== Gallus gallus Nei like DNA glycosylase 1 (NEIL1) ==

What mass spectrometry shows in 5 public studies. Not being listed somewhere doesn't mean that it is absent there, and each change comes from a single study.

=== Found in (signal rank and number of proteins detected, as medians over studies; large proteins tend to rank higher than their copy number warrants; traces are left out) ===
  bursa of Fabricius (Gallus gallus with Reticuloendotheliosis virus)  rank 1200 of 5600 (1 study)
  liver  rank 1700 of 5300 (1 study)
  DT40 cells  rank 2100 of 5100 (2 studies, 1600 to 2600)

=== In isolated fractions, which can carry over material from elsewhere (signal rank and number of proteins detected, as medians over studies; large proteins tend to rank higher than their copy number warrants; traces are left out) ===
  DT40 cells, chromatin  rank 790 of 4200 (1 study)

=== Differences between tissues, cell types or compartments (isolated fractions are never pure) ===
  Gallus gallus embryo cells; migrasomes (collagen) vs cell body: 1.9× lower (n=3)
  Gallus gallus embryo cells; migrasomes (trypsin) vs cell body: 1.6× lower (n=2)